# IRE1α-TurboID proximity labelling versus cytosolic TurboID in human HMC-1.2 mast cell leukemia cells under DMSO

IRE1α (gene ERN1) is the main ER stress sensor of the unfolded protein response. It spans the ER membrane, and its cytoplasmic kinase and RNase domains splice XBP1 mRNA. Here HMC-1.2 mast cell leukemia cells lacking endogenous IRE1α expressed IRE1α with the biotin ligase TurboID fused to its cytoplasmic C-terminus, or a V5-tagged TurboID kept in the cytosol by a nuclear export signal. Cells received solvent (DMSO) for 2 h and then biotin for 1 h, and biotinylated proteins were captured on streptavidin beads.

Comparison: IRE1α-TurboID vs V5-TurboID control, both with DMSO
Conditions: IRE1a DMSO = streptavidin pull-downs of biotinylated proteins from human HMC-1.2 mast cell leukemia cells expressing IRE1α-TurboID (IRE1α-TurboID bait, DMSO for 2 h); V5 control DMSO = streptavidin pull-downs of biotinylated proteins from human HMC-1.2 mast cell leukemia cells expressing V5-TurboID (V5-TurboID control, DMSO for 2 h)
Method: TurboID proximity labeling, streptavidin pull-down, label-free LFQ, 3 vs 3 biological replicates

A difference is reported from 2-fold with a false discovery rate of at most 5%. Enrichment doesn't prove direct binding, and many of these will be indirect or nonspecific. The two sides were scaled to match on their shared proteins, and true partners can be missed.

Of 531 proteins compared, 126 were enriched.

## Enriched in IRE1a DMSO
TOR1AIP1 Torsin-1A-interacting protein 1; 110x, 3/3 agree
VAPA Vesicle-associated membrane protein-associated protein A; 89x, 3/3 agree
RRBP1 Ribosome-binding protein 1; 76x, 3/3 agree
LSG1 Large subunit GTPase 1 homolog; 37x, 3/3 agree
TEX264 Testis-expressed protein 264; 36x, 3/3 agree
SND1 Staphylococcal nuclease domain-containing protein 1; 27x, 3/3 agree
TACC1 Transforming acidic coiled-coil-containing protein 1; 24x, 3/3 agree
SCFD1 Sec1 family domain-containing protein 1; 20x, 3/3 agree
UNC45A Protein unc-45 homolog A; 14x, 3/3 agree
RAB3GAP2 Rab3 GTPase-activating protein non-catalytic subunit; 14x, 3/3 agree
RUVBL2 RuvB-like 2; 12x, 3/3 agree
TTC1 Tetratricopeptide repeat protein 1; 12x, 3/3 agree
ACSL5 Long-chain-fatty-acid--CoA ligase 5; 12x, 3/3 agree
IRAG2 Inositol 1,4,5-triphosphate receptor associated 2; 11x, 3/3 agree
CACYBP Calcyclin-binding protein; 11x, 3/3 agree
SEC22B Vesicle-trafficking protein SEC22b; 9x, 3/3 agree
ATP2A2 Sarcoplasmic/endoplasmic reticulum calcium ATPase 2; 9x, 3/3 agree
SRPRA Signal recognition particle receptor subunit alpha; 8.6x, 3/3 agree
KTN1 Kinectin; 8.5x, 3/3 agree
RAB3GAP1 Rab3 GTPase-activating protein catalytic subunit; 7.9x, 3/3 agree
ARHGAP1 Rho GTPase-activating protein 1; 7.6x, 3/3 agree
APOBR Apolipoprotein B receptor; 6.9x, 3/3 agree
TMPO Lamina-associated polypeptide 2, isoforms beta/gamma; 6.4x, 3/3 agree
EMD Emerin; 6.3x, 3/3 agree
MBOAT7 Membrane-bound acylglycerophosphatidylinositol O-acyltransferase MBOAT7; 6.3x, 3/3 agree
NUP133 Nuclear pore complex protein Nup133; 5.9x, 3/3 agree
TRPV2 Transient receptor potential cation channel subfamily V member 2; 5.4x, 3/3 agree
ESYT1 Extended synaptotagmin-1; 5.3x, 3/3 agree
WDR44 WD repeat-containing protein 44; 4.7x, 3/3 agree
NUP107 Nuclear pore complex protein Nup107; 4.5x, 3/3 agree
NUDC Nuclear migration protein nudC; 4.3x, 3/3 agree
BCAP31 B-cell receptor-associated protein 31; 4.3x, 3/3 agree
SUGT1 Protein SGT1 homolog; 4.2x, 3/3 agree
SRPRB Signal recognition particle receptor subunit beta; 4.1x, 3/3 agree
MTDH Protein LYRIC; 4.1x, 3/3 agree
SRP54 Signal recognition particle subunit SRP54; 3.9x, 3/3 agree
ARHGAP30 Rho GTPase-activating protein 30; 3.7x, 3/3 agree
COPA Coatomer subunit alpha; 3.7x, 3/3 agree
RHEB GTP-binding protein Rheb; 3.5x, 3/3 agree
ACTA1/ACTC1/ACTG2/… Actin, alpha skeletal muscle; 3.4x, 3/3 agree
RPN1 Dolichyl-diphosphooligosaccharide--protein glycosyltransferase subunit 1; 3.4x, 3/3 agree
FBL rRNA 2'-O-methyltransferase fibrillarin; 3.3x, 3/3 agree
RTN4 Reticulon-4; 3.1x, 3/3 agree
PIH1D1 PIH1 domain-containing protein 1; 2.9x, 3/3 agree
RPAP3 RNA polymerase II-associated protein 3; 2.9x, 3/3 agree
LIMD1 LIM domain-containing protein 1; 2.6x, 3/3 agree
LBR Delta(14)-sterol reductase LBR; 2.6x, 3/3 agree
TECR Very-long-chain enoyl-CoA reductase; 2.5x, 2/2 agree
NUP153 Nuclear pore complex protein Nup153; 2.4x, 3/3 agree
SRP68 Signal recognition particle subunit SRP68; 2.4x, 3/3 agree
RPL7 Large ribosomal subunit protein uL30; 2.4x, 3/3 agree
SCYL1 N-terminal kinase-like protein; 2.4x, 3/3 agree
SEC16A Protein transport protein Sec16A; 2.3x, 3/3 agree
ALDH18A1 Delta-1-pyrroline-5-carboxylate synthase; 2.3x, 3/3 agree
STIP1 Stress-induced-phosphoprotein 1; 2.2x, 3/3 agree
SYAP1 Synapse-associated protein 1; 2.2x, 3/3 agree
OSBPL3 Oxysterol-binding protein-related protein 3; 2.1x, 3/3 agree
CCT3 T-complex protein 1 subunit gamma; 2.1x, 3/3 agree

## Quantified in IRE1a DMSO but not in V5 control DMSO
ERN1 Serine/threonine-protein kinase/endoribonuclease IRE1; 3/3 replicates
PTPN1 Tyrosine-protein phosphatase non-receptor type 1; 3/3 replicates
RAB11B/RAB11A Ras-related protein Rab-11B; 3/3 replicates
AIP AH receptor-interacting protein; 3/3 replicates
DDRGK1 DDRGK domain-containing protein 1; 3/3 replicates
SEC63 Translocation protein SEC63 homolog; 3/3 replicates
MACO1 Macoilin; 3/3 replicates
AUP1 Lipid droplet-regulating VLDL assembly factor AUP1; 3/3 replicates
FKBP8 Peptidyl-prolyl cis-trans isomerase FKBP8; 3/3 replicates
TMEM209 Transmembrane protein 209; 3/3 replicates
CISD2 CDGSH iron-sulfur domain-containing protein 2; 3/3 replicates
OSBPL8 Oxysterol-binding protein-related protein 8; 3/3 replicates
NDC1 Nucleoporin NDC1; 3/3 replicates
NUDCD2 NudC domain-containing protein 2; 3/3 replicates
VAPB Vesicle-associated membrane protein-associated protein B/C; 3/3 replicates
TMEM214 Transmembrane protein 214; 3/3 replicates
UFL1 E3 UFM1-protein ligase 1; 3/3 replicates
PREB Guanine nucleotide-exchange factor SEC12; 3/3 replicates
YKT6 Synaptobrevin homolog YKT6; 3/3 replicates
LNPK Endoplasmic reticulum junction formation protein lunapark; 3/3 replicates
CNST Consortin; 3/3 replicates
ACSL3 Fatty acid CoA ligase Acsl3; 3/3 replicates
MIA3 Transport and Golgi organization protein 1 homolog; 3/3 replicates
CDK5RAP3 CDK5 regulatory subunit-associated protein 3; 3/3 replicates
LEMD3 Inner nuclear membrane protein Man1; 3/3 replicates
STX5 Syntaxin-5; 3/3 replicates
KIT Mast/stem cell growth factor receptor Kit; 3/3 replicates
CDKAL1 Threonylcarbamoyladenosine tRNA methylthiotransferase; 3/3 replicates
EMC8 ER membrane protein complex subunit 8; 3/3 replicates
PTGES3 Prostaglandin E synthase 3; 3/3 replicates
ATP6AP1 V-type proton ATPase subunit S1; 3/3 replicates
UGGT1 UDP-glucose:glycoprotein glucosyltransferase 1; 3/3 replicates
MIA2 Melanoma inhibitory activity protein 2; 3/3 replicates
NSDHL Sterol-4-alpha-carboxylate 3-dehydrogenase, decarboxylating; 3/3 replicates
MOB3A/MOB3B MOB kinase activator 3A; 3/3 replicates
NME2/NME2P1/NME1 Nucleoside diphosphate kinase B; 3/3 replicates
ST13/ST13P4/ST13P5 Hsc70-interacting protein; 3/3 replicates
PFKP ATP-dependent 6-phosphofructokinase, platelet type; 3/3 replicates
STBD1 Starch-binding domain-containing protein 1; 3/3 replicates
OSBPL11 Oxysterol-binding protein-related protein 11; 3/3 replicates
C1QBP Complement component 1 Q subcomponent-binding protein, mitochondrial; 3/3 replicates
CLCC1 Chloride channel CLIC-like protein 1; 3/3 replicates
PRKCA Protein kinase C alpha type; 3/3 replicates
OSBP Oxysterol-binding protein 1; 3/3 replicates
USE1 Vesicle transport protein USE1; 3/3 replicates
KCNQ1 Potassium voltage-gated channel subfamily KQT member 1; 3/3 replicates
TOR1AIP2 Torsin-1A-interacting protein 2; 3/3 replicates
UBXN4 UBX domain-containing protein 4; 3/3 replicates
ANO10 Anoctamin-10; 3/3 replicates
NUP155 Nuclear pore complex protein Nup155; 3/3 replicates
NBAS NBAS subunit of NRZ tethering complex; 3/3 replicates
CALB2 Calretinin; 3/3 replicates
CAPZA2 F-actin-capping protein subunit alpha-2; 3/3 replicates
TMX1 Thioredoxin-related transmembrane protein 1; 3/3 replicates
HMOX2 Heme oxygenase 2; 3/3 replicates
LMNB1 Lamin-B1; 3/3 replicates
ITPR1 Inositol 1,4,5-trisphosphate-gated calcium channel ITPR1; 3/3 replicates
AHCTF1 Protein ELYS; 3/3 replicates
VCP Transitional endoplasmic reticulum ATPase; 3/3 replicates
ATP6AP2 Renin receptor; 3/3 replicates
COPB1 Coatomer subunit beta; 3/3 replicates
COPE Coatomer subunit epsilon; 3/3 replicates
ANKLE2 Ankyrin repeat and LEM domain-containing protein 2; 3/3 replicates
EHBP1 EH domain-binding protein 1; 3/3 replicates
RAP1B/RAP1A/RAP1BL Ras-related protein Rap-1b; 3/3 replicates
SYNE3 Nesprin-3; 3/3 replicates
CCDC47 PAT complex subunit CCDC47; 3/3 replicates
GCN1 Stalled ribosome sensor GCN1; 3/3 replicates

The enriched proteins are mostly residents of the ER membrane and nuclear envelope, including TOR1AIP1, emerin, TMPO, NDC1 and NUP133, along with contact-site proteins (VAPA, ESYT1, OSBPL8) and the signal recognition particle and translocon (SRPRA, SRP54, SRP68, SEC63). Several ER quality-control and ER-phagy factors also appear, such as AUP1, DDRGK1 and TEX264. The control ligase is cytosolic, so part of this enrichment reflects the bait's ER location rather than direct binding to IRE1α.